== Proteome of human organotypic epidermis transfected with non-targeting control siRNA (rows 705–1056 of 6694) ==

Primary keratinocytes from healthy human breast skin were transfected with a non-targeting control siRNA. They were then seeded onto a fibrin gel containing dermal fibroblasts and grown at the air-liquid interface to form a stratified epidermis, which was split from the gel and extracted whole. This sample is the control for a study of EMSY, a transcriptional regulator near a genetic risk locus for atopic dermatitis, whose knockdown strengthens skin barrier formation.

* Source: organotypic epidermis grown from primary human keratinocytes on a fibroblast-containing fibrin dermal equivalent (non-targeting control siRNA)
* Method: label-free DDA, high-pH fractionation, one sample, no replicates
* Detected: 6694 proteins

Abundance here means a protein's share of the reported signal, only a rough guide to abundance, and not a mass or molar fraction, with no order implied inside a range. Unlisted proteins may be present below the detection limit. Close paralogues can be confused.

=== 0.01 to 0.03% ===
gene_name	accession	name
A8K8U3	A8K8U3	Calcium-transporting ATPase
ABCE1	P61221	ATP-binding cassette sub-family E member 1
ACACA	Q13085	Acetyl-CoA carboxylase 1
ACOX3	O15254	Peroxisomal acyl-coenzyme A oxidase 3
ACP3	P15309	Prostatic acid phosphatase
Actb	P60710	Actin, cytoplasmic 1
ADH5	P11766	Alcohol dehydrogenase class-3
ADSL	P30566	Adenylosuccinate lyase
AGL	P35573	Glycogen debranching enzyme
AGR2	O95994	Anterior gradient protein 2 homolog
AIMP1	Q12904	Aminoacyl tRNA synthase complex-interacting multifunctional protein 1
AK2	P54819	Adenylate kinase 2, mitochondrial
AK3	Q9UIJ7	GTP:AMP phosphotransferase AK3, mitochondrial
AKR1B1	P15121	Aldo-keto reductase family 1 member B1
AKR7A2	O43488	Aflatoxin B1 aldehyde reductase member 2
ALDH18A1	P54886	Delta-1-pyrroline-5-carboxylate synthase
ALDH9A1	P49189	4-trimethylaminobutyraldehyde dehydrogenase
ANKFY1	Q9P2R3	Rabankyrin-5
ANP32B	Q92688	Acidic leucine-rich nuclear phosphoprotein 32 family member B
AP1M1	Q9BXS5	AP-1 complex subunit mu-1
AP1M2	Q9Y6Q5	AP-1 complex subunit mu-2
AP2A2	O94973	AP-2 complex subunit alpha-2
AP2B1	P63010	AP-2 complex subunit beta
AP3B1	O00203	AP-3 complex subunit beta-1
APEH	P13798	Acylamino-acid-releasing enzyme
ARF4	P18085	ADP-ribosylation factor 4
ARF6	P62330	ADP-ribosylation factor 6
ARFGEF1	Q9Y6D6	Brefeldin A-inhibited guanine nucleotide-exchange protein 1
ARHGDIA	P52565	Rho GDP-dissociation inhibitor 1
ARHGEF10L	Q5VXI4	Rho guanine nucleotide exchange factor 10-like protein
ARL1	P40616	ADP-ribosylation factor-like protein 1
ARL15	Q9NXU5	ADP-ribosylation factor-like protein 15
ARPC5	O15511	Actin-related protein 2/3 complex subunit 5
ARPC5L	Q9BPX5	Actin-related protein 2/3 complex subunit 5-like protein
ASCC3	Q8N3C0	Activating signal cointegrator 1 complex subunit 3
ATAD3A	Q9NVI7	ATPase family AAA domain-containing protein 3A
ATIC	P31939	Bifunctional purine biosynthesis protein ATIC
ATL2	Q8NHH9	Atlastin-2
ATP13A1	Q9HD20	Endoplasmic reticulum transmembrane helix translocase
ATP5PD	O75947	ATP synthase peripheral stalk subunit d, mitochondrial
ATP6V0D1	P61421	V-type proton ATPase subunit d 1
ATP6V1E1	P36543	V-type proton ATPase subunit E 1
B3KVV6	B3KVV6	cDNA FLJ41607 fis, clone CTONG3001370, highly similar to Homo sapiens alpha-2-macroglobulin-like 1 (A2ML1), mRNA
BAG3	O95817	BAG family molecular chaperone regulator 3
BAIAP2	Q9UQB8	BAR/IMD domain-containing adapter protein 2
BDH1	Q02338	D-beta-hydroxybutyrate dehydrogenase, mitochondrial
CACYBP	Q9HB71	Calcyclin-binding protein
CARD18	P57730	Caspase recruitment domain-containing protein 18
CARHSP1	Q9Y2V2	Calcium-regulated heat-stable protein 1
CARS1	P49589	Cysteine--tRNA ligase, cytoplasmic
CASK	O14936	Peripheral plasma membrane protein CASK
CASP1	P29466	Caspase-1
CCAR2	Q8N163	Cell cycle and apoptosis regulator protein 2
CD109	Q6YHK3	CD109 antigen
CDC42BPB	Q9Y5S2	Serine/threonine-protein kinase MRCK beta
CEACAM5	P06731	Cell adhesion molecule CEACAM5
CES2	O00748	Cocaine esterase
CHD4	Q14839	Chromodomain-helicase-DNA-binding protein 4
CKAP5	Q14008	Cytoskeleton-associated protein 5
CLCA4	Q14CN2	Calcium-activated chloride channel regulator 4
CLIC4	Q9Y696	Chloride intracellular channel protein 4
CLIP1	P30622	CAP-Gly domain-containing linker protein 1
CNN3	Q15417	Calponin-3
CNOT1	A5YKK6	CCR4-NOT transcription complex subunit 1
CNP	P09543	2',3'-cyclic-nucleotide 3'-phosphodiesterase
COPE	O14579	Coatomer subunit epsilon
CORO1B	Q9BR76	Coronin-1B
COX6B1	P14854	Cytochrome c oxidase subunit 6B1
CPOX	P36551	Oxygen-dependent coproporphyrinogen-III oxidase, mitochondrial
CRYBG2	Q8N1P7	Beta/gamma crystallin domain-containing protein 2
Csnk2a1	Q60737	Casein kinase II subunit alpha
CTPS1	P17812	CTP synthase 1
CTSA	P10619	Lysosomal protective protein
CUL2	Q5RCF3	Cullin-2
CYB5R2	Q6BCY4	NADH-cytochrome b5 reductase 2
CYC1	P08574	Cytochrome c1, heme protein, mitochondrial
CYCS	P99999	Cytochrome c
DBT	P11182	Lipoamide acyltransferase component of branched-chain alpha-keto acid dehydrogenase complex, mitochondrial
DDB1	Q16531	DNA damage-binding protein 1
DDT/DDTL	P30046	D-dopachrome decarboxylase
DDX5	P17844	Probable ATP-dependent RNA helicase DDX5
DDX6	P26196	Probable ATP-dependent RNA helicase DDX6
DECR1	Q16698	2,4-dienoyl-CoA reductase [(3E)-enoyl-CoA-producing], mitochondrial
DGKA	P23743	Diacylglycerol kinase alpha
DHRS1	Q96LJ7	Dehydrogenase/reductase SDR family member 1
DHRS7	Q9Y394	Dehydrogenase/reductase SDR family member 7
DIAPH1	O60610	Protein diaphanous homolog 1
DLAT	P10515	Dihydrolipoyllysine-residue acetyltransferase component of pyruvate dehydrogenase complex, mitochondrial
DLST	P36957	Dihydrolipoyllysine-residue succinyltransferase component of 2-oxoglutarate dehydrogenase complex, mitochondrial
DMKN	Q6E0U4	Dermokine
DNAJB1	P25685	DnaJ homolog subfamily B member 1
DNAJC13	O75165	DnaJ homolog subfamily C member 13
DNPEP	Q9ULA0	Aspartyl aminopeptidase
DOCK9	Q9BZ29	Dedicator of cytokinesis protein 9
DPYSL2	Q16555	Dihydropyrimidinase-related protein 2
DSG2	Q14126	Desmoglein-2
DYNC1I2	Q13409	Cytoplasmic dynein 1 intermediate chain 2
DYNC1LI1	Q9Y6G9	Cytoplasmic dynein 1 light intermediate chain 1
DYNC1LI2	O43237	Cytoplasmic dynein 1 light intermediate chain 2
DYNLRB1	Q9NP97	Dynein light chain roadblock-type 1
ECH1	Q13011	Delta(3,5)-Delta(2,4)-dienoyl-CoA isomerase, mitochondrial
ECM1	Q16610	Extracellular matrix protein 1
ECPAS	Q5VYK3	Proteasome adapter and scaffold protein ECM29
EEA1	Q15075	Early endosome antigen 1
EEF1D	P29692	Elongation factor 1-delta
EFTUD2	Q15029	116 kDa U5 small nuclear ribonucleoprotein component
EHD4	Q9H223	EH domain-containing protein 4
EIF3H	O15372	Eukaryotic translation initiation factor 3 subunit H
EIF3I	Q13347	Eukaryotic translation initiation factor 3 subunit I
EIF4A3	P38919	Eukaryotic initiation factor 4A-III
EIF4G2	P78344	Eukaryotic translation initiation factor 4 gamma 2
EIF5	P55010	Eukaryotic translation initiation factor 5
EIF5B	O60841	Eukaryotic translation initiation factor 5B
EML2	O95834	Echinoderm microtubule-associated protein-like 2
EPS8L1	Q8TE68	Epidermal growth factor receptor kinase substrate 8-like protein 1
ERAP1	Q9NZ08	Endoplasmic reticulum aminopeptidase 1
ERP29	P30040	Endoplasmic reticulum resident protein 29
ETF1	P62495	Eukaryotic peptide chain release factor subunit 1
EXOC1	Q9NV70	Exocyst complex component 1
EXOC6B	Q9Y2D4	Exocyst complex component 6B
F11R	Q9Y624	Junctional adhesion molecule A
FAHD1	Q6P587	Oxaloacetate tautomerase FAHD1, mitochondrial
FARSA	Q9Y285	Phenylalanine--tRNA ligase alpha subunit
FARSB	Q9NSD9	Phenylalanine--tRNA ligase beta subunit
FBLIM1	Q8WUP2	Filamin-binding LIM protein 1
FDXR	P22570	NADPH:adrenodoxin oxidoreductase, mitochondrial
FLII	Q13045	Protein flightless-1 homolog
GBF1	Q92538	Golgi-specific brefeldin A-resistance guanine nucleotide exchange factor 1
GDI1	P60028	Rab GDP dissociation inhibitor alpha
GET3	O43681	ATPase GET3
GFUS	Q13630	GDP-L-fucose synthase
GGH	Q92820	Gamma-glutamyl hydrolase
GIPC1	O14908	PDZ domain-containing protein GIPC1
GLB1	P16278	Beta-galactosidase
GLO1	Q04760	Lactoylglutathione lyase
GLOD4	Q9HC38	Glyoxalase domain-containing protein 4
GLRX	P35754	Glutaredoxin-1
GMPPB	Q9Y5P6	Mannose-1-phosphate guanylyltransferase catalytic subunit beta
GNAS	P63092	Guanine nucleotide-binding protein G(s) subunit alpha isoforms short
GNB1	P62873	Guanine nucleotide-binding protein G(I)/G(S)/G(T) subunit beta-1
GNPDA1	P46926	Glucosamine-6-phosphate deaminase 1
GPD2	P43304	Glycerol-3-phosphate dehydrogenase, mitochondrial
GSTO1	P78417	Glutathione S-transferase omega-1
GUK1	Q16774	Guanylate kinase
GYS1	P13807	Glycogen [starch] synthase, muscle
HADH	Q16836	Hydroxyacyl-coenzyme A dehydrogenase, mitochondrial
HDLBP	Q00341	Vigilin
HEBP2	Q9Y5Z4	Heme-binding protein 2
HEXB	P07686	Beta-hexosaminidase subunit beta
HMOX1	P09601	Heme oxygenase 1
HNRNPAB	Q99729	Heterogeneous nuclear ribonucleoprotein A/B
HNRNPR	O43390	Heterogeneous nuclear ribonucleoprotein R
HNRNPUL1	Q9BUJ2	Heterogeneous nuclear ribonucleoprotein U-like protein 1
HNRNPUL2	Q1KMD3	Heterogeneous nuclear ribonucleoprotein U-like protein 2
HP1BP3	Q5SSJ5	Heterochromatin protein 1-binding protein 3
HPGD	P15428	15-hydroxyprostaglandin dehydrogenase [NAD(+)]
HSPA4L	O95757	Heat shock 70 kDa protein 4L
HSPB8	Q9UJY1	Heat shock protein beta-8
HSPBP1	Q9NZL4	Hsp70-binding protein 1
IDH3B	O43837	Isocitrate dehydrogenase [NAD] subunit beta, mitochondrial
IFI16	Q16666	Gamma-interferon-inducible protein 16
IL18	Q14116	Interleukin-18
ILF3	Q12906	Interleukin enhancer-binding factor 3
IMPDH2	P12268	Inosine-5'-monophosphate dehydrogenase 2
ITGA6	P23229	Integrin alpha-6
ITGB1	P05556	Integrin beta-1
KHDRBS1	Q07666	KH domain-containing, RNA-binding, signal transduction-associated protein 1
KIF13B	Q9NQT8	Kinesin-like protein KIF13B
KLC1	Q07866	Kinesin light chain 1
KLC3	Q6P597	Kinesin light chain 3
KLK13	Q9UKR3	Kallikrein-13
KLK9	Q9UKQ9	Kallikrein-9
KRAS	P01116	GTPase KRas
KRT2	P35908	Keratin, type II cytoskeletal 2 epidermal
KRT31/KRT33A	A5A6M5	Keratin, type I cuticular Ha1
LAD1	O00515	Ladinin-1
LAMP1	P11279	Lysosome-associated membrane glycoprotein 1
LAMTOR1	Q6IAA8	Ragulator complex protein LAMTOR1
LANCL1	O43813	Glutathione S-transferase LANCL1
LIMA1	Q9UHB6	LIM domain and actin-binding protein 1
LMAN1	P49257	Protein ERGIC-53
LMAN2	Q12907	Vesicular integral-membrane protein VIP36
LMNB1	P20700	Lamin-B1
LRBA	P50851	Lipopolysaccharide-responsive and beige-like anchor protein
MAPK14	Q16539	Mitogen-activated protein kinase 14
MAPRE1	Q15691	Microtubule-associated protein RP/EB family member 1
MCTS1	Q9ULC4	Malignant T-cell-amplified sequence 1
ME2	P23368	NAD-dependent malic enzyme, mitochondrial
MEAK7	Q6P9B6	MTOR-associated protein MEAK7
MEMO1	Q9Y316	Protein MEMO1
METAP1	P53582	Methionine aminopeptidase 1
MMS19	Q96T76	MMS19 nucleotide excision repair protein homolog
MPST	P25325	3-mercaptopyruvate sulfurtransferase
MTAP	Q13126	S-methyl-5'-thioadenosine phosphorylase
MTOR	P42345	Serine/threonine-protein kinase mTOR
MVK	Q03426	Mevalonate kinase
MYBBP1A	Q9BQG0	Myb-binding protein 1A
NAA15	Q9BXJ9	N-alpha-acetyltransferase 15, NatA auxiliary subunit
NACA	Q13765	Nascent polypeptide-associated complex subunit alpha
NANS	Q9NR45	N-acetylneuraminate-9-phosphate synthase
NCLN	Q969V3	BOS complex subunit NCLN
NDUFA10	O95299	NADH dehydrogenase [ubiquinone] 1 alpha subcomplex subunit 10, mitochondrial
NDUFA13	Q9P0J0	NADH dehydrogenase [ubiquinone] 1 alpha subcomplex subunit 13
NDUFS2	O75306	NADH dehydrogenase [ubiquinone] iron-sulfur protein 2, mitochondrial
NDUFS3	O75489	NADH dehydrogenase [ubiquinone] iron-sulfur protein 3, mitochondrial
NDUFV1	P49821	NADH dehydrogenase [ubiquinone] flavoprotein 1, mitochondrial
NIPSNAP3A	Q9UFN0	Protein NipSnap homolog 3A
NIT2	Q9NQR4	Omega-amidase NIT2
NMES1	Q9C002	Normal mucosa of esophagus-specific gene 1 protein
NMT1	P30419	Glycylpeptide N-tetradecanoyltransferase 1
NOP56	O00567	Nucleolar protein 56
NOP58	Q9Y2X3	Nucleolar protein 58
NPC1	O15118	NPC intracellular cholesterol transporter 1
NPC2	P61916	NPC intracellular cholesterol transporter 2
NRDC	O43847	Nardilysin
NSUN2	Q08J23	RNA cytosine C(5)-methyltransferase NSUN2
NT5C3A	Q9H0P0	Cytosolic 5'-nucleotidase 3A
NUDT21	O43809	Cleavage and polyadenylation specificity factor subunit 5
NUDT5	Q9UKK9	ADP-sugar pyrophosphatase
NUMA1	Q14980	Nuclear mitotic apparatus protein 1
NUP155	O75694	Nuclear pore complex protein Nup155
NUP160	Q12769	Nuclear pore complex protein Nup160
NUP205	Q92621	Nuclear pore complex protein Nup205
OCIAD2	Q56VL3	OCIA domain-containing protein 2
OSBP	P22059	Oxysterol-binding protein 1
PAFAH1B1	P43034	Platelet-activating factor acetylhydrolase IB subunit beta
PAFAH1B3	Q15102	Platelet-activating factor acetylhydrolase IB subunit alpha1
PALLD	Q8WX93	Palladin
PCK2	Q16822	Phosphoenolpyruvate carboxykinase [GTP], mitochondrial
PCMT1	P22061	Protein-L-isoaspartate(D-aspartate) O-methyltransferase
PDHB	P11177	Pyruvate dehydrogenase E1 component subunit beta, mitochondrial
PDIA4	P13667	Protein disulfide-isomerase A4
PDXK	O00764	Pyridoxal kinase
PFKM	P08237	ATP-dependent 6-phosphofructokinase, muscle type
PGM1	P36871	Phosphoglucomutase-1
PICALM	Q13492	Phosphatidylinositol-binding clathrin assembly protein
PLXNB2	O15031	Plexin-B2
PPP1R13L	Q8WUF5	RelA-associated inhibitor
PPP4R1	Q8TF05	Serine/threonine-protein phosphatase 4 regulatory subunit 1
PRKAR2A	P13861	cAMP-dependent protein kinase type II-alpha regulatory subunit
PRKCD	Q05655	Protein kinase C delta type
PRMT1	Q99873	Protein arginine N-methyltransferase 1
PRMT5	O14744	Protein arginine N-methyltransferase 5
PRPF19	Q9UMS4	Pre-mRNA-processing factor 19
PRXL2A	Q9BRX8	Peroxiredoxin-like 2A
PSMA3	P25788	Proteasome subunit alpha type-3
PSMB4	P28070	Proteasome subunit beta type-4
PSMB7	Q99436	Proteasome subunit beta type-7
PTBP3	O95758	Polypyrimidine tract-binding protein 3
PTGES3	G1TGF1	Prostaglandin E synthase 3
PTGR1	Q14914	Prostaglandin reductase 1
RAB11FIP1	Q6WKZ4	Rab11 family-interacting protein 1
RAB6A	P20340	Ras-related protein Rab-6A
RALY	Q9UKM9	RNA-binding protein Raly
RANBP2	P49792	E3 SUMO-protein ligase RanBP2
RANGAP1	P46060	Ran GTPase-activating protein 1
RAP1A	P62834	Ras-related protein Rap-1A
RAP1GDS1	P52306	Rap1 GTPase-GDP dissociation stimulator 1
RASA1	P20936	Ras GTPase-activating protein 1
RBBP4	Q09028	Histone-binding protein RBBP4
RBMX	A5A6M3	RNA-binding motif protein, X chromosome
RELCH	Q9P260	RAB11-binding protein RELCH
RHCG	Q9UBD6	Ammonium transporter Rh type C
RNF213	Q63HN8	E3 ubiquitin-protein ligase RNF213
RO60	P10155	RNA-binding protein RO60
RPL12	P30050	Large ribosomal subunit protein uL11
RPL13	P26373	Large ribosomal subunit protein eL13
RPL21	G1SHQ2	Large ribosomal subunit protein eL21
RPL22	Q98TF8	Large ribosomal subunit protein eL22
RPL27	G1TXF6	Large ribosomal subunit protein eL27
RPL35	Q98TF7	Large ribosomal subunit protein uL29
RPL37A	P61513	Large ribosomal subunit protein eL43
RPS14	G1T1F0	Small ribosomal subunit protein uS11
RPS26	P61251	Small ribosomal subunit protein eS26
RPS5	P46782	Small ribosomal subunit protein uS7
RPS6	G1TM55	Small ribosomal subunit protein eS6
RSL1D1	O76021	Ribosomal L1 domain-containing protein 1
RTCB	Q9Y3I0	RNA-splicing ligase RtcB homolog
RTRAF	Q9Y224	RNA transcription, translation and transport factor protein
S100A4	P26447	Protein S100-A4
SACM1L	Q9NTJ5	Phosphatidylinositol-3-phosphatase SAC1
SAR1A	Q9NR31	Small COPII coat GTPase SAR1A
SCRIB	Q14160	Protein scribble homolog
SDCBP2	Q9H190	Syntenin-2
SDHA	P31040	Succinate dehydrogenase [ubiquinone] flavoprotein subunit, mitochondrial
SDR16C5	Q8N3Y7	Epidermal retinol dehydrogenase 2
SEC13	P55735	Protein SEC13 homolog
SEC24C	P53992	Protein transport protein Sec24C
SEPTIN8	Q92599	Septin-8
SEPTIN9	Q9UHD8	Septin-9
SERBP1	Q8NC51	SERPINE1 mRNA-binding protein 1
SERPINB12	Q96P63	Serpin B12
SF3B3	Q15393	Splicing factor 3B subunit 3
SKIC2	Q15477	Superkiller complex protein 2
SKIC3	Q6PGP7	Superkiller complex protein 3
SLC15A1	P46059	Solute carrier family 15 member 1
SLC25A1	P53007	Tricarboxylate transport protein, mitochondrial
SLC25A11	Q02978	Mitochondrial 2-oxoglutarate/malate carrier protein
SLC27A4	Q6P1M0	Long-chain fatty acid transport protein 4
SLC2A1	P11166	Solute carrier family 2, facilitated glucose transporter member 1
SLC3A2	P08195	Amino acid transporter heavy chain SLC3A2
SMPD3	Q9NY59	Sphingomyelin phosphodiesterase 3
SNRPD1	P62314	Small nuclear ribonucleoprotein Sm D1
SNRPE	P62304	Small nuclear ribonucleoprotein E
SOD1	P00441	Superoxide dismutase [Cu-Zn]
SORD	Q00796	Sorbitol dehydrogenase
SRM	P19623	Spermidine synthase
SRP68	Q9UHB9	Signal recognition particle subunit SRP68
SRP72	O76094	Signal recognition particle subunit SRP72
Srsf3	A0A087X2D0	Serine/arginine-rich splicing factor 3
SSB	P05455	Lupus La protein
SSR4	P51571	Translocon-associated protein subunit delta
STIM1	Q13586	Stromal interaction molecule 1
STK24	Q9Y6E0	Serine/threonine-protein kinase 24
STRN	O43815	Striatin
SVIL	O95425	Supervillin
TFRC	P02786	Transferrin receptor protein 1
TICAM2/TMED7	Q86XR7	TIR domain-containing adapter molecule 2
TJP2	Q9UDY2	Tight junction protein 2
TM9SF2	Q99805	Transmembrane 9 superfamily member 2
TMED2	Q15363	Transmembrane emp24 domain-containing protein 2
TMOD3	Q9NYL9	Tropomodulin-3
TMSB4X	P62328	Thymosin beta-4
TMT1A	Q9H8H3	Thiol S-methyltransferase TMT1A
TNC	P24821	Tenascin
TNPO2	O14787	Transportin-2
TOMM70	O94826	Mitochondrial import receptor subunit TOM70
TOR1AIP1	Q5JTV8	Torsin-1A-interacting protein 1
TPR	P12270	Nucleoprotein TPR
TSN	Q15631	Translin
TSPO	P30536	Translocator protein
TWF1	Q12792	Twinfilin-1
TXNL1	O43396	Thioredoxin-like protein 1
U2AF1	Q01081	Splicing factor U2AF 35 kDa subunit
U2AF2	P26368	Splicing factor U2AF 65 kDa subunit
UBE2D2	D6RAH7	Ubiquitin-conjugating enzyme E2 D2
Ube2l3	P68037	Ubiquitin-conjugating enzyme E2 L3
UFL1	O94874	E3 UFM1-protein ligase 1
UQCRC1	P31930	Cytochrome b-c1 complex subunit 1, mitochondrial
USO1	O60763	General vesicular transport factor p115
USP14	P60051	Ubiquitin carboxyl-terminal hydrolase 14
USP15	Q9Y4E8	Ubiquitin carboxyl-terminal hydrolase 15
USP24	Q9UPU5	Ubiquitin carboxyl-terminal hydrolase 24
VAPA	Q9P0L0	Vesicle-associated membrane protein-associated protein A
VPS26A	O75436	Vacuolar protein sorting-associated protein 26A
VPS29	Q9UBQ0	Vacuolar protein sorting-associated protein 29
XPNPEP1	Q9NQW7	Xaa-Pro aminopeptidase 1
XPO7	Q9UIA9	Exportin-7
YARS1	P54577	Tyrosine--tRNA ligase, cytoplasmic
YWHAH	Q04917	14-3-3 protein eta
ZMPSTE24	O75844	CAAX prenyl protease 1 homolog
ZNF185	O15231	Zinc finger protein 185